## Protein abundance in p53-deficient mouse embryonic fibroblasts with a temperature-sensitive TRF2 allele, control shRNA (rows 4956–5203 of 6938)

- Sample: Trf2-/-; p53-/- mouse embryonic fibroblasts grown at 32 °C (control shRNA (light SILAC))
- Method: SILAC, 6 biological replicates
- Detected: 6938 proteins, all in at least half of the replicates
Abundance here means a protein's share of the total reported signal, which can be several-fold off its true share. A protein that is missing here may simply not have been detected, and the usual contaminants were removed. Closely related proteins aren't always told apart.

| Symbol | Protein | Abundance (ppm) | Seen in |
| --- | --- | --- | --- |
| Tpmt | Thiopurine S-methyltransferase | 3.6 | 5/6 |
| Cenpa | Histone H3-like centromeric protein A | 3.6 | 6/6 |
| Pla2g15 | Lysosomal phospholipase A and acyltransferase | 3.6 | 4/6 |
| Fgd3 | FYVE, RhoGEF and PH domain-containing protein 3 | 3.6 | 5/6 |
| Vamp5 | Vesicle-associated membrane protein 5 | 3.6 | 6/6 |
| Timm21 | Mitochondrial import inner membrane translocase subunit Tim21 | 3.5 | 6/6 |
| Ten1 | CST complex subunit TEN1 | 3.5 | 4/6 |
| Npr2 | Atrial natriuretic peptide receptor 2 | 3.5 | 6/6 |
| Fbxl20 | F-box/LRR-repeat protein 20 | 3.5 | 6/6 |
| Pi4k2b | Phosphatidylinositol 4-kinase type 2-beta | 3.5 | 6/6 |
| Taf6 | Transcription initiation factor TFIID subunit 6 | 3.5 | 6/6 |
| Lrrc41 | Leucine-rich repeat-containing protein 41 | 3.5 | 5/6 |
| Paip2b | Polyadenylate-binding protein-interacting protein 2B | 3.5 | 6/6 |
| Usp45 | Ubiquitin carboxyl-terminal hydrolase 45 | 3.5 | 5/6 |
| Glt8d1 | Glycosyltransferase 8 domain-containing protein 1 | 3.5 | 6/6 |
| Dtnbp1 | Dysbindin | 3.5 | 6/6 |
| Mterf3 | Transcription termination factor 3, mitochondrial | 3.5 | 5/6 |
| Lats1 | Serine/threonine-protein kinase LATS1 | 3.5 | 6/6 |
| Ndn | Necdin | 3.5 | 6/6 |
| Pdp2 | [Pyruvate dehydrogenase [acetyl-transferring]]-phosphatase 2, mitochondrial | 3.5 | 6/6 |
| Fbxl8 | F-box/LRR-repeat protein 8 | 3.5 | 6/6 |
| Arnt | Aryl hydrocarbon receptor nuclear translocator | 3.5 | 5/6 |
| Cmtm7 | CKLF-like MARVEL transmembrane domain-containing protein 7 | 3.5 | 4/6 |
| Fam193a | Protein FAM193A | 3.5 | 6/6 |
| Acot8 | Acyl-coenzyme A thioesterase 8 | 3.5 | 6/6 |
| Nfyb | Nuclear transcription factor Y subunit beta | 3.5 | 4/6 |
| Cept1 | Choline/ethanolaminephosphotransferase 1 | 3.5 | 6/6 |
| Ube2q1 | Ubiquitin-conjugating enzyme E2 Q1 | 3.5 | 5/6 |
| Tmem19 | Transmembrane protein 19 | 3.5 | 6/6 |
| Nr2c2ap | Nuclear receptor 2C2-associated protein | 3.5 | 6/6 |
| Zfand5 | AN1-type zinc finger protein 5 | 3.5 | 6/6 |
| Med13 | Mediator of RNA polymerase II transcription subunit 13 | 3.4 | 6/6 |
| Cnot4 | CCR4-NOT transcription complex subunit 4 | 3.4 | 6/6 |
| Nr2f1 | COUP transcription factor 1 | 3.4 | 6/6 |
| Stx18 | Syntaxin-18 | 3.4 | 4/6 |
| Nsrp1 | Nuclear speckle splicing regulatory protein 1 | 3.4 | 6/6 |
| Xxylt1 | Xyloside xylosyltransferase 1 | 3.4 | 5/6 |
| Usp30 | Ubiquitin carboxyl-terminal hydrolase 30 | 3.4 | 6/6 |
| Mid1 | E3 ubiquitin-protein ligase Midline-1 | 3.4 | 6/6 |
| Mxra8 | Matrix remodeling-associated protein 8 | 3.4 | 6/6 |
| Aktip | AKT-interacting protein | 3.4 | 6/6 |
| Arap1 | Arf-GAP with Rho-GAP domain, ANK repeat and PH domain-containing protein 1 | 3.4 | 4/6 |
| Borcs5 | BLOC-1-related complex subunit 5 | 3.4 | 6/6 |
| Polr3h | DNA-directed RNA polymerase III subunit RPC8 | 3.4 | 6/6 |
| Pcf11 | Pre-mRNA cleavage complex 2 protein Pcf11 | 3.4 | 6/6 |
| S100a16 | Protein S100-A16 | 3.4 | 6/6 |
| Ufsp1 | Ufm1-specific protease 1 | 3.4 | 6/6 |
| Ptov1 | Prostate tumor-overexpressed gene 1 protein homolog | 3.4 | 6/6 |
| Kdm1b | Lysine-specific histone demethylase 1B | 3.4 | 6/6 |
| Rxrb | Retinoic acid receptor RXR-beta | 3.4 | 6/6 |
| Xpnpep3 | Xaa-Pro aminopeptidase 3 | 3.4 | 6/6 |
| Ecm1 | Extracellular matrix protein 1 | 3.4 | 6/6 |
| E2f4 | Transcription factor E2F4 | 3.4 | 6/6 |
| Pikfyve | 1-phosphatidylinositol 3-phosphate 5-kinase | 3.4 | 6/6 |
| Fam3a | Protein FAM3A | 3.4 | 6/6 |
| Slc44a1 | Choline transporter-like protein 1 | 3.4 | 6/6 |
| Irak4 | Interleukin-1 receptor-associated kinase 4 | 3.4 | 6/6 |
| Gtf3c2 | General transcription factor 3C polypeptide 2 | 3.4 | 6/6 |
| Chchd1 | Small ribosomal subunit protein mS37 | 3.4 | 6/6 |
| Dennd5a | DENN domain-containing protein 5A | 3.3 | 6/6 |
| Tmem230 | Transmembrane protein 230 | 3.3 | 6/6 |
| B3galnt1 | UDP-GalNAc:beta-1,3-N-acetylgalactosaminyltransferase 1 | 3.3 | 5/6 |
| Tm2d2 | TM2 domain-containing protein 2 | 3.3 | 6/6 |
| Klf3 | Krueppel-like factor 3 | 3.3 | 6/6 |
| Cep250 | Centrosome-associated protein CEP250 | 3.3 | 4/6 |
| Crat | Carnitine O-acetyltransferase | 3.3 | 6/6 |
| Apc | Adenomatous polyposis coli protein | 3.3 | 6/6 |
| Brd1 | Bromodomain-containing protein 1 | 3.3 | 6/6 |
| Fbxl18 | F-box and leucine-rich repeat protein 18 | 3.3 | 6/6 |
| Tnrc6a | Trinucleotide repeat-containing gene 6A protein | 3.3 | 6/6 |
| Ncoa3 | Nuclear receptor coactivator 3 | 3.3 | 6/6 |
| Ids | Iduronate 2-sulfatase | 3.3 | 5/6 |
| Gramd4 | GRAM domain-containing protein 4 | 3.3 | 6/6 |
| Rangrf | Ran guanine nucleotide release factor | 3.3 | 5/6 |
| Pik3cb | Phosphatidylinositol 4,5-bisphosphate 3-kinase catalytic subunit beta isoform | 3.3 | 6/6 |
| Dcn | Decorin | 3.3 | 5/6 |
| Herc1 | HECT-type E3 ubiquitin transferase | 3.3 | 6/6 |
| Yeats4 | YEATS domain-containing protein 4 | 3.3 | 6/6 |
| Fbxo7 | F-box only protein 7 | 3.3 | 6/6 |
| Jcad | Junctional cadherin 5-associated protein | 3.3 | 4/6 |
| Pomp | Proteasome maturation protein | 3.3 | 5/6 |
| Ddx55 | ATP-dependent RNA helicase DDX55 | 3.3 | 6/6 |
| Spg11 | Spatacsin | 3.3 | 6/6 |
| Col12a1 | Collagen alpha-1(XII) chain | 3.3 | 5/6 |
| Slc38a1 | Sodium-coupled neutral amino acid symporter 1 | 3.3 | 6/6 |
| Irs1 | Insulin receptor substrate 1 | 3.3 | 6/6 |
| Twnk | Twinkle mtDNA helicase | 3.3 | 5/6 |
| Atg2a | Autophagy-related protein 2 homolog A | 3.3 | 5/6 |
| Rbm33 | RNA-binding protein 33 | 3.3 | 6/6 |
| Zfyve19 | Abscission/NoCut checkpoint regulator | 3.2 | 6/6 |
| Bpgm | Bisphosphoglycerate mutase | 3.2 | 6/6 |
| Kdm3a | Lysine-specific demethylase 3A | 3.2 | 5/6 |
| Cmc2 | COX assembly mitochondrial protein 2 homolog | 3.2 | 6/6 |
| Lig4 | DNA ligase 4 | 3.2 | 6/6 |
| Slc6a6 | Sodium- and chloride-dependent taurine transporter | 3.2 | 5/6 |
| Arrb1 | Beta-arrestin-1 | 3.2 | 6/6 |
| Rnf113a2 | Ring finger protein 113A2 | 3.2 | 6/6 |
| Pex10 | Peroxisome biogenesis factor 10 | 3.2 | 5/6 |
| Klhl11 | Kelch-like protein 11 | 3.2 | 6/6 |
| Znf609 | Zinc finger protein 609 | 3.2 | 5/6 |
| Anxa10 | Annexin A10 | 3.2 | 6/6 |
| Parp2 | Poly [ADP-ribose] polymerase 2 | 3.2 | 6/6 |
| Paox | Peroxisomal N(1)-acetyl-spermine/spermidine oxidase | 3.2 | 6/6 |
| Lpgat1 | Acyl-CoA:lysophosphatidylglycerol acyltransferase 1 | 3.2 | 6/6 |
| Lpcat1 | Lysophosphatidylcholine acyltransferase 1 | 3.2 | 6/6 |
| Stk11 | Serine/threonine-protein kinase STK11 | 3.2 | 5/6 |
| Commd1 | COMM domain-containing protein 1 | 3.2 | 6/6 |
| Il6st | Interleukin-6 receptor subunit beta | 3.2 | 5/6 |
| Spns1 | Protein spinster homolog 1 | 3.2 | 6/6 |
| Synj2bp | Synaptojanin-2-binding protein | 3.2 | 6/6 |
| Slc38a10 | Solute carrier family 38 member 10 | 3.2 | 6/6 |
| Dtna | Dystrobrevin alpha | 3.2 | 6/6 |
| Retreg3 | Reticulophagy regulator 3 | 3.2 | 6/6 |
| Fbxw11 | F-box/WD repeat-containing protein 11 | 3.2 | 6/6 |
| Dhx32 | Putative pre-mRNA-splicing factor ATP-dependent RNA helicase DHX32 | 3.2 | 5/6 |
| Aamdc | Mth938 domain-containing protein | 3.2 | 5/6 |
| Ssbp2 | Single-stranded DNA-binding protein 2 | 3.1 | 6/6 |
| Zfp266 | Zinc finger protein 266 | 3.1 | 4/6 |
| Fig4 | Polyphosphoinositide phosphatase | 3.1 | 6/6 |
| Trabd | TraB domain-containing protein | 3.1 | 6/6 |
| Mme | Neprilysin | 3.1 | 4/6 |
| Rhob | Rho-related GTP-binding protein RhoB | 3.1 | 5/6 |
| Tbck | TBC domain-containing protein kinase-like protein | 3.1 | 4/6 |
| Aim2 | Interferon-inducible protein AIM2 | 3.1 | 6/6 |
| Elf2 | ETS-related transcription factor Elf-2 | 3.1 | 6/6 |
| Bud23 | 18S rRNA (guanine-N(7))-methyltransferase | 3.1 | 6/6 |
| Ift140 | Intraflagellar transport protein 140 homolog | 3.1 | 6/6 |
| Vma12 | Vacuolar ATPase assembly protein VMA12 | 3.1 | 6/6 |
| Dguok | Deoxyguanosine kinase, mitochondrial | 3.1 | 6/6 |
| Vps33b | Vacuolar protein sorting-associated protein 33B | 3.1 | 6/6 |
| Kidins220 | Kinase D-interacting substrate of 220 kDa | 3.1 | 6/6 |
| Fam20b | Glycosaminoglycan xylosylkinase | 3.1 | 6/6 |
| Phf8 | Histone lysine demethylase PHF8 | 3.1 | 6/6 |
| Evi5 | Ecotropic viral integration site 5 | 3.1 | 6/6 |
| Fem1b | Protein fem-1 homolog B | 3.1 | 6/6 |
| Nudt16 | U8 snoRNA-decapping enzyme | 3.1 | 6/6 |
| Akr1b10 | aldose reductase | 3.1 | 6/6 |
| Eogt | EGF domain-specific O-linked N-acetylglucosamine transferase | 3.1 | 6/6 |
| Dtx2 | Probable E3 ubiquitin-protein ligase DTX2 | 3.1 | 6/6 |
| Arhgap22 | Rho GTPase-activating protein 22 | 3.1 | 6/6 |
| Arpc1a | Actin-related protein 2/3 complex subunit 1A | 3.1 | 5/6 |
| Gzf1 | GDNF-inducible zinc finger protein 1 | 3.1 | 6/6 |
| Mettl26 | Methyltransferase-like 26 | 3.1 | 6/6 |
| Aifm2 | Ferroptosis suppressor protein 1 | 3.1 | 6/6 |
| Ncoa6 | Nuclear receptor coactivator 6 | 3 | 6/6 |
| Aars2 | Alanine--tRNA ligase, mitochondrial | 3 | 6/6 |
| Gpaa1 | GPI-anchor transamidase component GPAA1 | 3 | 6/6 |
| Zmiz1 | Zinc finger MIZ domain-containing protein 1 | 3 | 6/6 |
| Pex13 | Peroxisomal membrane protein PEX13 | 3 | 6/6 |
| Ankmy2 | Ankyrin repeat and MYND domain-containing protein 2 | 3 | 6/6 |
| Trex1 | Three-prime repair exonuclease 1 | 3 | 5/6 |
| Ttc39c | Tetratricopeptide repeat protein 39C | 3 | 6/6 |
| Ints15 | Integrator complex subunit 15 | 3 | 6/6 |
| Dcaf10 | DDB1- and CUL4-associated factor 10 | 3 | 5/6 |
| Mtcl2 | Microtubule cross-linking factor 2 | 3 | 4/6 |
| Kbtbd4 | Kelch repeat and BTB domain-containing protein 4 | 3 | 5/6 |
| Snx18 | Sorting nexin-18 | 3 | 5/6 |
| Antkmt | Adenine nucleotide translocase lysine N-methyltransferase | 3 | 6/6 |
| Tusc1 | Tumor suppressor candidate gene 1 protein homolog | 3 | 5/6 |
| Smtn | Smoothelin | 3 | 6/6 |
| Pard6g | Partitioning defective 6 homolog gamma | 3 | 5/6 |
| Higd1a | HIG1 domain family member 1A, mitochondrial | 3 | 6/6 |
| Ccn3 | CCN family member 3 | 3 | 6/6 |
| Steap1 | STEAP1 protein | 3 | 6/6 |
| Gas1 | Growth arrest-specific protein 1 | 3 | 6/6 |
| Kmt2a | Histone-lysine N-methyltransferase 2A | 3 | 6/6 |
| Usp46 | Ubiquitin carboxyl-terminal hydrolase 46 | 3 | 6/6 |
| Clp1 | Polyribonucleotide 5'-hydroxyl-kinase Clp1 | 3 | 6/6 |
| Pam | Peptidyl-glycine alpha-amidating monooxygenase | 3 | 5/6 |
| Decr2 | Peroxisomal 2,4-dienoyl-CoA reductase [(3E)-enoyl-CoA-producing] | 3 | 5/6 |
| Zfc3h1 | Zinc finger, C3H1-type containing | 3 | 6/6 |
| Ppp1r12b | Protein phosphatase 1 regulatory subunit 12B | 2.9 | 6/6 |
| Faim | Fas apoptotic inhibitory molecule 1 | 2.9 | 5/6 |
| Pde4dip | Myomegalin | 2.9 | 6/6 |
| Pop4 | Ribonuclease P protein subunit p29 | 2.9 | 6/6 |
| Mrpl33 | Large ribosomal subunit protein bL33m | 2.9 | 6/6 |
| Ccdc167 | Coiled-coil domain-containing protein 167 | 2.9 | 6/6 |
| Nbr1 | Next to BRCA1 gene 1 protein | 2.9 | 6/6 |
| Mllt1 | Btk-PH-domain binding protein | 2.9 | 6/6 |
| Eva1b | Protein eva-1 homolog B | 2.9 | 6/6 |
| Pald1 | Paladin | 2.9 | 6/6 |
| Gpsm1 | G-protein-signaling modulator 1 | 2.9 | 6/6 |
| Polr3c | DNA-directed RNA polymerase III subunit RPC3 | 2.9 | 6/6 |
| 5031439G07Rik | Uncharacterized protein KIAA0930 homolog | 2.9 | 6/6 |
| Haus2 | HAUS augmin-like complex subunit 2 | 2.9 | 6/6 |
| Cdca2 | Cell division cycle-associated protein 2 | 2.9 | 6/6 |
| Ttl | Tubulin--tyrosine ligase | 2.9 | 5/6 |
| Dnajc25 | DnaJ homolog subfamily C member 25 | 2.9 | 6/6 |
| Mrps14 | Small ribosomal subunit protein uS14m | 2.9 | 6/6 |
| Fam234a | Protein FAM234A | 2.9 | 6/6 |
| Wrap53 | Telomerase Cajal body protein 1 | 2.9 | 6/6 |
| Ankrd46 | Ankyrin repeat domain-containing protein 46 | 2.9 | 6/6 |
| Rab39b | Ras-related protein Rab-39B | 2.9 | 6/6 |
| Pcyox1l | Prenylcysteine oxidase 1-like | 2.9 | 4/6 |
| Stxbp5 | Syntaxin-binding protein 5 | 2.9 | 4/6 |
| Cd276 | CD276 antigen | 2.9 | 6/6 |
| Tbc1d9b | TBC1 domain family member 9B | 2.9 | 6/6 |
| 2410004B18Rik | UPF0690 protein C1orf52 homolog | 2.9 | 6/6 |
| Q80X32 | UPF0461 protein C5orf24 homolog | 2.9 | 4/6 |
| Gtpbp6 | Putative GTP-binding protein 6 | 2.9 | 6/6 |
| Pdrg1 | p53 and DNA damage-regulated protein 1 | 2.9 | 6/6 |
| Ambra1 | Activating molecule in BECN1-regulated autophagy protein 1 | 2.9 | 5/6 |
| Hgsnat | Heparan-alpha-glucosaminide N-acetyltransferase | 2.9 | 6/6 |
| Lrrc14 | Leucine-rich repeat-containing protein 14 | 2.9 | 5/6 |
| Lysmd2 | LysM and putative peptidoglycan-binding domain-containing protein 2 | 2.8 | 6/6 |
| Tgfbr3 | Transforming growth factor beta receptor type 3 | 2.8 | 6/6 |
| Clcc1 | Chloride channel CLIC-like protein 1 | 2.8 | 5/6 |
| Zfp384 | Zinc finger protein 384 | 2.8 | 6/6 |
| Smarcal1 | SWI/SNF-related matrix-associated actin-dependent regulator of chromatin subfamily A-like protein 1 | 2.8 | 6/6 |
| Tmem168 | Transmembrane protein 168 | 2.8 | 4/6 |
| Snx16 | Sorting nexin-16 | 2.8 | 6/6 |
| Trpm7 | Transient receptor potential cation channel subfamily M member 7 | 2.8 | 5/6 |
| Aldoc | Fructose-bisphosphate aldolase C | 2.8 | 5/6 |
| Pclaf | PCNA-associated factor | 2.8 | 6/6 |
| Trps1 | Zinc finger transcription factor Trps1 | 2.8 | 6/6 |
| Ldb1 | LIM domain-binding protein 1 | 2.8 | 6/6 |
| Ssna1 | Microtubule nucleation factor SSNA1 | 2.8 | 6/6 |
| Eif1ad | Probable RNA-binding protein EIF1AD | 2.8 | 6/6 |
| Sgf29 | SAGA-associated factor 29 | 2.8 | 5/6 |
| Cdr2 | Cerebellar degeneration-related protein 2 | 2.8 | 6/6 |
| Tex30 | Testis-expressed protein 30 | 2.8 | 6/6 |
| Slc30a4 | Probable proton-coupled zinc antiporter SLC30A4 | 2.8 | 6/6 |
| Plekhg5 | Pleckstrin homology domain-containing family G member 5 | 2.8 | 6/6 |
| Prcc | Papillary Renal Cell carcinoma (Translocation-associated) | 2.8 | 5/6 |
| Ap1s2 | AP complex subunit sigma | 2.8 | 6/6 |
| Dtwd1 | tRNA-uridine aminocarboxypropyltransferase 1 | 2.8 | 6/6 |
| Isca1 | Iron-sulfur cluster assembly 1 homolog, mitochondrial | 2.8 | 6/6 |
| Cep63 | Centrosomal protein of 63 kDa | 2.8 | 4/6 |
| Kifc3 | Kinesin-like protein KIFC3 | 2.8 | 5/6 |
| Ccn1 | CCN family member 1 | 2.8 | 6/6 |
| Dus2 | tRNA-dihydrouridine(20) synthase [NAD(P)+]-like | 2.8 | 6/6 |
| Cars2 | Probable cysteine--tRNA ligase, mitochondrial | 2.8 | 6/6 |
| Tdrd7 | Tudor domain-containing protein 7 | 2.8 | 6/6 |
| Xiap | E3 ubiquitin-protein ligase XIAP | 2.8 | 6/6 |
| Ahdc1 | Transcription factor Gibbin | 2.8 | 6/6 |
| Hacd2 | Very-long-chain (3R)-3-hydroxyacyl-CoA dehydratase 2 | 2.8 | 5/6 |
| Ces2g | Carboxylic ester hydrolase | 2.8 | 6/6 |
| Trmt10a | tRNA methyltransferase 10 homolog A | 2.8 | 5/6 |
| Uck1 | Uridine-cytidine kinase 1 | 2.8 | 6/6 |
| Ndrg2 | Protein NDRG2 | 2.8 | 6/6 |
| Alkbh7 | Alpha-ketoglutarate-dependent dioxygenase alkB homolog 7, mitochondrial | 2.8 | 5/6 |
| Rcbtb2 | RCC1 and BTB domain-containing protein 2 | 2.8 | 5/6 |
| Kif5a | Kinesin heavy chain isoform 5A | 2.8 | 3/6 |
| Arsa | Arylsulfatase A | 2.8 | 5/6 |
| Sde2 | Splicing regulator SDE2 | 2.7 | 5/6 |
| Svip | Small VCP/p97-interacting protein | 2.7 | 6/6 |
| Paat | ATPase PAAT | 2.7 | 4/6 |
| Ncoa2 | Nuclear receptor coactivator 2 | 2.7 | 6/6 |